## ATG31, Autophagy-related protein 31, Saccharomyces cerevisiae

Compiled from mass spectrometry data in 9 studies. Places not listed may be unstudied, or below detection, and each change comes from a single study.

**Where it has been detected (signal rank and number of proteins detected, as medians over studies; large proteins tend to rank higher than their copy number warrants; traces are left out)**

cultured cells: #2900 of 4500 (1 study)

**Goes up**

ups1Δ vs wild type [Saccharomyces cerevisiae cells grown in synthetic complete glucose medium]: 2.5x (n=4)
PSD1 overexpression import stress vs no stress [whole-cell lysates of W303 yeast expressing V5-Pdr3]: 2x (n=3)

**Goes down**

2 h recovery vs YPE growth, wild type [Saccharomyces cerevisiae cells]: 2.1x (n=3)
rrp6 deletion vs wild type, both naive [Saccharomyces cerevisiae BY4741 rrp6 deletion cells vs Saccharomyces cerevisiae BY4741 wild-type cells]: 1.5x (n=4)

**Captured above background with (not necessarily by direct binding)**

Atg1-3GFP pull-down vs GFP alone [anti-GFP pull-downs from phosphate-starved (8 h) Saccharomyces cerevisiae cells]: quantified only in Atg1-GFP (n=4)
Atg11-3GFP pull-down vs GFP alone [anti-GFP pull-downs from phosphate-starved (8 h) Saccharomyces cerevisiae cells]: quantified only in Atg11-GFP (n=4)
Atg1-3GFP pull-down in atg11 deletion cells vs GFP alone [anti-GFP pull-downs from phosphate-starved (8 h) Saccharomyces cerevisiae cells]: quantified only in Atg1-GFP in atg11 deletion (n=4)
GFP-Atg11 pull-down vs GFP alone [anti-GFP pull-downs from phosphate-starved Saccharomyces cerevisiae cells]: quantified only in Atg11 with Pho81 (n=4)

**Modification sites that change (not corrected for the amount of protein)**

S116 phosphorylation (Q12421): 8 days of starvation vs exponential growth, both untreated [Saccharomyces cerevisiae cells grown in SD medium]: quantified only in day 8 untreated (n=3)
S128 phosphorylation (Q12421): rapamycin for 1 h vs untreated, in npr1 deletion cells [Saccharomyces cerevisiae cells grown in synthetic dextrose complete medium]: 3.3x higher (n=3)
S128 phosphorylation (Q12421): nitrogen starvation vs exponential growth, wild type [Saccharomyces cerevisiae wild-type cells grown in synthetic dextrose complete medium]: 2.4x higher (n=6)
S129 phosphorylation (Q12421): nitrogen starvation vs exponential growth, wild type [Saccharomyces cerevisiae wild-type cells grown in synthetic dextrose complete medium]: 4.1x higher (n=6)
S135 phosphorylation (Q12421): starvation vs exponential growth [Saccharomyces cerevisiae BY4741 cells]: 2.2x higher (n=2)
S174 phosphorylation (Q12421): starvation vs exponential growth [Saccharomyces cerevisiae BY4741 cells]: 6.2x higher (n=2)